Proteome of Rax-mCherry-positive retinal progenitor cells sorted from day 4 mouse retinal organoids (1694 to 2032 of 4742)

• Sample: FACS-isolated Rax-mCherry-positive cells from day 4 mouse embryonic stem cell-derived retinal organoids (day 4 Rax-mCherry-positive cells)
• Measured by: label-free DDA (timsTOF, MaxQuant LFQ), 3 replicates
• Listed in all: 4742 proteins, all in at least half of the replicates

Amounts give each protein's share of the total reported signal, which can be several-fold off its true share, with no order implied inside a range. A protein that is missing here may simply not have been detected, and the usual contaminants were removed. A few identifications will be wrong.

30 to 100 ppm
• Isobutyryl-CoA dehydrogenase, mitochondrial (Acad8)
• Aminoacylase-1 (Acy1)
• AH receptor-interacting protein (Aip)
• Adenylate kinase 4, mitochondrial (Ak4)
• Delta-1-pyrroline-5-carboxylate dehydrogenase, mitochondrial (Aldh4a1)
• Anaphase-promoting complex subunit 2 (Anapc2)
• Anaphase-promoting complex subunit 5 (Anapc5)
• Ankyrin repeat domain-containing protein 10 (Ankrd10)
• Ankyrin repeat domain-containing protein 17 (Ankrd17)
• Annexin A6 (Anxa6)
• MICOS complex subunit Mic27 (Apool)
• DCC-interacting protein 13-alpha (Appl1)
• ADP-ribosylation factor 6 (Arf6)
• ADP-ribosylation factor GTPase-activating protein 2 (Arfgap2)
• Rho GTPase-activating protein 17 (Arhgap17)
• Armadillo repeat-containing protein 1 (Armc1)
• Actin-related protein 2/3 complex subunit 5 (Arpc5)
• Histone chaperone ASF1B (Asf1b)
• Argininosuccinate lyase (Asl)
• Activating transcription factor 7-interacting protein 1 (Atf7ip)
• Copper transport protein ATOX1 (Atox1)
• Ataxin-2 (Atxn2)
• Apoptosis regulator BAX (Bax)
• Tyrosine-protein kinase BAZ1B (Baz1b)
• Breast cancer anti-estrogen resistance protein 1 (Bcar1)
• Bcl-2-like protein 13 (Bcl2l13)
• BolA-like protein 2 (Bola2)
• 3'(2'),5'-bisphosphate nucleotidase 1 (Bpnt1)
• B-TFIID TATA-box binding protein associated factor 1 (Btaf1)
• Calcium-binding protein 39 (Cab39)
• Calpain-2 catalytic subunit (Capn2)
• Cyclin-H (Ccnh)
• CD2-associated protein (Cd2ap)
• CDK5 regulatory subunit-associated protein 3 (Cdk5rap3)
• Cyclin-dependent kinase 7 (Cdk7)
• Cyclin-dependent kinase 9 (Cdk9)
• Centromere protein V (Cenpv)
• Chromodomain-helicase-DNA-binding protein 7 (Chd7)
• Serine/threonine-protein kinase Chk1 (Chek1)
• Probable cytosolic iron-sulfur protein assembly protein CIAO1 (Ciao1)
• Cyclin-dependent kinases regulatory subunit 2 (Cks2)
• UMP-CMP kinase (Cmpk1)
• CCR4-NOT transcription complex subunit 2 (Cnot2)
• CCR4-NOT transcription complex subunit 3 (Cnot3)
• CCR4-NOT transcription complex subunit 9 (Cnot9)
• Cytochrome c oxidase assembly factor 7 (Coa7)
• Coatomer subunit zeta-1 (Copz1)
• Coactosin-like protein (Cotl1)
• Cytochrome c oxidase subunit 6A1, mitochondrial (Cox6a1)
• Cytochrome c oxidase subunit 6B1 (Cox6b1)
• Peroxisomal carnitine O-octanoyltransferase (Crot)
• Cysteine and glycine-rich protein 1 (Csrp1)
• Cysteine and glycine-rich protein 2 (Csrp2)
• Cleavage stimulation factor subunit 2 tau variant (Cstf2t)
• Cystathionine gamma-lyase (Cth)
• Protein CutA (Cuta)
• CWF19-like protein 1 (Cwf19l1)
• Cytochrome b5 (Cyb5a)
• Small ribosomal subunit protein mS29 (Dap3)
• Aspartate--tRNA ligase, mitochondrial (Dars2)
• Acyl-CoA-binding protein (Dbi)
• Deoxycytidylate deaminase (Dctd)
• Dynactin subunit 4 (Dctn4)
• N(G),N(G)-dimethylarginine dimethylaminohydrolase 1 (Ddah1)
• Triacylglycerol hydrolase DDHD2 (Ddhd2)
• Probable ATP-dependent RNA helicase DDX46 (Ddx46)
• ATP-dependent RNA helicase DDX51 (Ddx51)
• Density-regulated protein (Denr)
• Microprocessor complex subunit DGCR8 (Dgcr8)
• Dehydrogenase/reductase SDR family member 1 (Dhrs1)
• Dehydrogenase/reductase SDR family member 4 (Dhrs4)
• Dimethyladenosine transferase (Dimt1)
• DIS3-like exonuclease 2 (Dis3l2)
• DnaJ homolog subfamily A member 3, mitochondrial (Dnaja3)
• DnaJ homolog subfamily C member 11 (Dnajc11)
• DnaJ homolog subfamily C member 24 (Dnajc24)
• 5-hydroxymethyl-dUMP N-hydrolase (Dnph1)
• Dipeptidyl peptidase 2 (Dpp7)
• tRNA-dihydrouridine(47) synthase [NAD(P)(+)]-like (Dus3l)
• Dynein light chain 2, cytoplasmic (Dynll2)
• Dynein light chain roadblock-type 1 (Dynlrb1)
• Dynein light chain Tctex-type 1 (Dynlt1)
• Eukaryotic translation elongation factor 1 epsilon-1 (Eef1e1)
• Histone-lysine N-methyltransferase EHMT2 (Ehmt2)
• Translation initiation factor eIF2B subunit alpha (Eif2b1)
• Translation initiation factor eIF2B subunit beta (Eif2b2)
• Translation initiation factor eIF2B subunit gamma (Eif2b3)
• Eukaryotic initiation factor 4A-II (Eif4a2)
• ER membrane protein complex subunit 1 (Emc1)
• ER membrane protein complex subunit 2 (Emc2)
• ENSEMBL:ENSBTAP00000024466
• Transcription and mRNA export factor ENY2 (Eny2)
• DNA excision repair protein ERCC-6-like (Ercc6l)
• Exosome complex component RRP40 (Exosc3)
• Exosome complex component RRP46 (Exosc5)
• Exosome complex component MTR3 (Exosc6)
• Exosome complex component RRP43 (Exosc8)
• Exosome complex component RRP45 (Exosc9)
• F-box only protein 22 (Fbxo22)
• F-box only protein 30 (Fbxo30)
• Four and a half LIM domains protein 3 (Fhl3)
• Mitochondrial fission 1 protein (Fis1)
• Peptidyl-prolyl cis-trans isomerase FKBP5 (Fkbp5)
• Peptidyl-prolyl cis-trans isomerase FKBP8 (Fkbp8)
• Peptidyl-prolyl cis-trans isomerase FKBP9 (Fkbp9)
• Protein farnesyltransferase subunit beta (Fntb)
• Glutamine amidotransferase-like class 1 domain-containing protein 3, mitochondrial (Gatd3)
• GDP-L-fucose synthase (Gfus)
• PDZ domain-containing protein GIPC1 (Gipc1)
• ARF GTPase-activating protein GIT1 (Git1)
• Nucleolar GTP-binding protein 2 (Gnl2)
• Golgi phosphoprotein 3 (Golph3)
• G-protein-signaling modulator 1 (Gpsm1)
• General transcription factor IIE subunit 1 (Gtf2e1)
• General transcription factor 3C polypeptide 5 (Gtf3c5)
• Guanylate kinase (Guk1)
• H1 histone family, member X (H1f10)
• HBS1-like protein (Hbs1l)
• HEAT repeat-containing protein 3 (Heatr3)
• E3 ubiquitin-protein ligase HECTD1 (Hectd1)
• High mobility group protein B3 (Hmgb3)
• Heme oxygenase 1 (Hmox1)
• HCLS1-binding protein 3 (Hs1bp3)
• Heat shock 70 kDa protein 4L (Hspa4l)
• HSPB1-associated protein 1 (Hspbap1)
• Scaffold protein ILK (Ilk)
• Integrator complex subunit 13 (IntS13)
• Integrator complex subunit 4 (Ints4)
• Integrator complex subunit 7 (Ints7)
• Importin-11 (Ipo11)
• Isochorismatase domain-containing protein 1 (Isoc1)
• IST1 homolog (Ist1)
• Intersectin-1 (Itsn1)
• Isovaleryl-CoA dehydrogenase, mitochondrial (Ivd)
• Lysine-specific demethylase 3A (Kdm3a)
• Kinesin-like protein KIF15 (Kif15)
• Kinesin-like protein KIF20A (Kif20a)
• Chromosome-associated kinesin KIF4 (Kif4)
• Kinesin-1 heavy chain (Kif5b)
• Kinetochore-associated protein 1 (Kntc1)
• Importin subunit alpha-5 (Kpna1)
• Laminin subunit beta-1 (Lamb1)
• Lysosome-associated membrane glycoprotein 1 (Lamp1)
• Protein lin-7 homolog C (Lin7c)
• Leucine-rich repeat flightless-interacting protein 1 (Lrrfip1)
• Protein LSM12 (Lsm12)
• Protein LSM14 homolog A (Lsm14a)
• Protein LSM14 homolog B (Lsm14b)
• Acyl-protein thioesterase 1 (Lypla1)
• Cation-dependent mannose-6-phosphate receptor (M6pr)
• Dual specificity mitogen-activated protein kinase kinase 6 (Map2k6)
• Mitogen-activated protein kinase 14 (Mapk14)
• Myc-associated zinc finger protein (Maz)
• Magnesium-dependent phosphatase 1 (Mdp1)
• Enoyl-[acyl-carrier-protein] reductase, mitochondrial (Mecr)
• LRP chaperone MESD (Mesd)
• RNA N(6)-adenosine-methyltransferase METTL16 (Mettl16)
• N(6)-adenosine-methyltransferase catalytic subunit METTL3 (Mettl3)
• MOB-like protein phocein (Mob4)
• MORC family CW-type zinc finger protein 3 (Morc3)
• Large ribosomal subunit protein mL37 (Mrpl37)
• Large ribosomal subunit protein mL45 (Mrpl45)
• Small ribosomal subunit protein mS23 (Mrps23)
• Small ribosomal subunit protein mS27 (Mrps27)
• Small ribosomal subunit protein uS9m (Mrps9)
• DNA mismatch repair protein Msh3 (Msh3)
• Mitochondrial carrier homolog 2 (Mtch2)
• Unconventional myosin-Va (Myo5a)
• NEDD4-binding protein 2-like 2 (N4bp2)
• Nuclear cap-binding protein subunit 2 (Ncbp2)
• SH2/SH3 adapter protein Nck1 (Nck1)
• Nuclear receptor coactivator 5 (Ncoa5)
• NADH dehydrogenase [ubiquinone] 1 alpha subcomplex subunit 11 (Ndufa11)
• NADH dehydrogenase [ubiquinone] 1 alpha subcomplex subunit 5 (Ndufa5)
• NADH dehydrogenase [ubiquinone] 1 alpha subcomplex subunit 8 (Ndufa8)
• NADH dehydrogenase [ubiquinone] iron-sulfur protein 8, mitochondrial (Ndufs8)
• Ubiquitin-like protein NEDD8 (NEDD8)
• Negative elongation factor B (Nelfb)
• Protein NipSnap homolog 3B (Nipsnap3b)
• Notchless protein homolog 1 (Nle1)
• Neurolysin, mitochondrial (Nln)
• 60S ribosomal export protein NMD3 (Nmd3)
• Nucleolar complex protein 4 homolog (Noc4l)
• Nucleolar protein 16 (Nop16)
• GTPase NRas (Nras)
• 5'(3')-deoxyribonucleotidase, cytosolic type (Nt5c)
• N-terminal Xaa-Pro-Lys N-methyltransferase 1 (Ntmt1)
• NudC domain-containing protein 3 (Nudcd3)
• Tudor-interacting repair regulator protein (Nudt16l1)
• FMR1-interacting protein NUFIP2 (Nufip2)
• Nucleoporin p58/p45 (Nup58)
• NTF2-related export protein 1 (Nxt1)
• ADP-ribose glycohydrolase OARD1 (Oard1)
• Opioid growth factor receptor (Ogfr)
• Oxysterol-binding protein-related protein 11 (Osbpl11)
• tRNA N6-adenosine threonylcarbamoyltransferase (Osgep)
• Homeobox protein OTX2 (Otx2)
• Succinyl-CoA:3-ketoacid coenzyme A transferase 1, mitochondrial (Oxct1)
• Serine/threonine-protein kinase OSR1 (Oxsr1)
• Polyadenylate-binding protein-interacting protein 2 (Paip2)
• Poly(ADP-ribose) glycohydrolase (Parg)
• Poly [ADP-ribose] polymerase 2 (Parp2)
• Poly(rC)-binding protein 4 (Pcbp4)
• PCI domain-containing protein 2 (Pcid2)
• [Pyruvate dehydrogenase (acetyl-transferring)] kinase isozyme 3, mitochondrial (Pdk3)
• Pyridoxal-dependent decarboxylase domain-containing protein 1 (Pdxdc1)
• Protein pelota homolog (Pelo)
• Prefoldin subunit 1 (Pfdn1)
• Prefoldin subunit 4 (Pfdn4)
• Profilin-2 (Pfn2)
• Serine/threonine-protein phosphatase PGAM5, mitochondrial (Pgam5)
• Phosphoacetylglucosamine mutase (Pgm3)
• Peptidyl-prolyl cis-trans isomerase NIMA-interacting 4 (Pin4)
• Putative phospholipase B-like 2 (Plbd2)
• Procollagen-lysine,2-oxoglutarate 5-dioxygenase 1 (Plod1)
• Multifunctional procollagen lysine hydroxylase and glycosyltransferase LH3 (Plod3)
• Pyridoxal phosphate homeostasis protein (Plpbp)
• Plexin-B2 (Plxnb2)
• Polyribonucleotide nucleotidyltransferase 1, mitochondrial (Pnpt1)
• DNA polymerase alpha subunit B (Pola2)
• DNA polymerase epsilon subunit 2 (Pole2)
• DNA-directed RNA polymerase I subunit RPA2 (Polr1b)
• Serine/threonine-protein phosphatase PP1-gamma catalytic subunit (Ppp1cc)
• Protein arginine N-methyltransferase 3 (Prmt3)
• Protein PRRC2A (Prrc2a)
• Proteasome activator complex subunit 4 (Psme4)
• Tyrosine-protein phosphatase non-receptor type 1 (Ptpn1)
• Tyrosine-protein phosphatase non-receptor type 2 (Ptpn2)
• Receptor-type tyrosine-protein phosphatase F (Ptprf)
• tRNA pseudouridine synthase Pus10 (Pus10)
• Ras-related protein Rab-5C (Rab5c)
• Ras-related protein Rab-8A (Rab8a)
• Serine hydrolase RBBP9 (Rbbp9)
• RNA-binding protein 34 (Rbm34)
• RNA-binding protein 42 (Rbm42)
• RNA-binding motif, single-stranded-interacting protein 2 (Rbms2)
• Retinol-binding protein 1 (Rbp1)
• Recombining binding protein suppressor of hairless (Rbpj)
• RNA-binding protein with multiple splicing (Rbpms)
• Replication factor C subunit 1 (Rfc1)
• Ribosomal oxygenase 1 (Riox1)
• Ribonuclease H2 subunit A (Rnaseh2a)
• Ribonuclease H2 subunit B (Rnaseh2b)
• Ribonuclease H2 subunit C (Rnaseh2c)
• RNA polymerase II-associated protein 3 (Rpap3)
• Sal-like protein 1 (Sall1)
• Histone deacetylase complex subunit SAP18 (Sap18)
• Small COPII coat GTPase SAR1B (Sar1b)
• Secernin-2 (Scrn2)
• Signal peptidase complex catalytic subunit SEC11A (Sec11a)
• SEC23-interacting protein (Sec23ip)
• Selenoprotein F (Selenof)
• Serpin B6 (Serpinb6)
• Histone-lysine N-methyltransferase SETD7 (Setd7)
• Secreted frizzled-related protein 1 (Sfrp1)
• SH3 domain-binding glutamic acid-rich-like protein 3 (Sh3bgrl3)
• SHC-transforming protein 1 (Shc1)
• Leucine-rich repeat protein SHOC-2 (Shoc2)
• Homeobox protein SIX3 (Six3)
• SRA stem-loop-interacting RNA-binding protein, mitochondrial (Slirp)
• Mothers against decapentaplegic homolog 2 (Smad2)
• Structural maintenance of chromosomes protein 2 (Smc2)
• Protein-lysine N-trimethyltransferase SMYD5 (Smyd5)
• U1 small nuclear ribonucleoprotein A (Snrpa)
• Sorting nexin-1 (Snx1)
• Sorting nexin-12 (Snx12)
• Protein SON (Son)
• Transcription factor SOX-2 (Sox2)
• Signal peptidase complex subunit 2 (Spcs2)
• Spindlin-1 (Spin1)
• 28S rRNA (uridine-N(3))-methyltransferase (Spout1)
• Steroid receptor RNA activator 1 (Sra1)
• S1 RNA-binding domain-containing protein 1 (Srbd1)
• Signal recognition particle 9 kDa protein (Srp9)
• Signal recognition particle receptor subunit beta (Srprb)
• Serine/arginine repetitive matrix protein 2 (Srrm2)
• Translocon-associated protein subunit delta (Ssr4)
• Double-stranded RNA-binding protein Staufen homolog 1 (Stau1)
• Serine/threonine-protein kinase 3 (Stk3)
• Striatin-3 (Strn3)
• SURP and G-patch domain-containing protein 1 (Sugp1)
• Small ubiquitin-related modifier 1 (Sumo1)
• ATP-dependent RNA helicase SUPV3L1, mitochondrial (Supv3l1)
• TBC1 domain family member 15 (Tbc1d15)
• Tubulin-specific chaperone A (Tbca)
• Tubulin-specific chaperone D (Tbcd)
• Transcription factor Dp-1 (Tfdp1)
• Tuftelin-interacting protein 11 (Tfip11)
• Transferrin receptor protein 1 (Tfrc)
• Thrombospondin-1 (Thbs1)
• THO complex subunit 3 (Thoc3)
• THO complex subunit 6 homolog (Thoc6)
• Cytotoxic granule associated RNA binding protein TIA1 (Tia1)
• Mitochondrial import inner membrane translocase subunit Tim8 A (Timm8a1)
• Transmembrane 9 superfamily member 2 (Tm9sf2)
• Transmembrane protein 14C (Tmem14c)
• Transmembrane protein 209 (Tmem209)
• Transmembrane protein 43 (Tmem43)
• Tropomodulin-3 (Tmod3)
• Transportin-2 (Tnpo2)
• Tropomyosin alpha-4 chain (Tpm4)
• Tripeptidyl-peptidase 1 (Tpp1)
• Nucleoprotein TPR (Tpr)
• Cdc42-interacting protein 4 (Trip10)
• Thyroid receptor-interacting protein 6 (Trip6)
• tRNA (guanine(27)-N(2))-dimethyltransferase (Trmt1l)
• tRNA (guanine(37)-N(1))-methyltransferase (Trmt5)
• tRNA-splicing endonuclease subunit Sen34 (Tsen34)
• Tumor susceptibility gene 101 protein (Tsg101)
• Tetratricopeptide repeat protein 27 (Ttc27)
• Thioredoxin-like protein 4A (Txnl4a)
• U2 snRNP-associated SURP motif-containing protein (U2surp)
• Ubiquitin-conjugating enzyme E2 E3 (Ube2e3)
• Ubiquitin-conjugating enzyme E2 Z (Ube2z)
• Ubiquitin-like protein 7 (Ubl7)
• Ubiquitin-like domain-containing CTD phosphatase 1 (Ublcp1)
• Upstream-binding protein 1 (Ubp1)
• UBX domain-containing protein 1 (Ubxn1)
• Uridine-cytidine kinase 2 (Uck2)
• Ubiquitin-fold modifier-conjugating enzyme 1 (Ufc1)
• Protein unc-45 homolog A (Unc45a)
• Cytochrome b-c1 complex subunit 6, mitochondrial (Uqcrh)
• General vesicular transport factor p115 (Uso1)
• Ubiquitin carboxyl-terminal hydrolase 3 (Usp3)
• Synaptic vesicle membrane protein VAT-1 homolog (Vat1)
• Vacuolar protein sorting-associated protein 26A (Vps26a)
• Vacuolar protein sorting-associated protein 26B (Vps26b)
• WD repeat-containing protein 26 (Wdr26)
• pre-mRNA 3' end processing protein WDR33 (Wdr33)
• tRNA (guanine-N(7)-)-methyltransferase non-catalytic subunit WDR4 (Wdr4)
• WD repeat domain phosphoinositide-interacting protein 2 (Wipi2)
• Tyrosine--tRNA ligase, mitochondrial (Yars2)
• YTH domain-containing family protein 1 (Ythdf1)
• Zinc finger C3HC-type protein 1 (Zc3hc1)
• Zinc finger, MYND-type containing 8 (Zmynd8)
• Zinc finger protein 281 (Znf281)
• Zinc finger protein 330 (Znf330)
• Outer kinetochore KNL1 complex subunit ZWINT (Zwint)
• Zyxin (Zyx)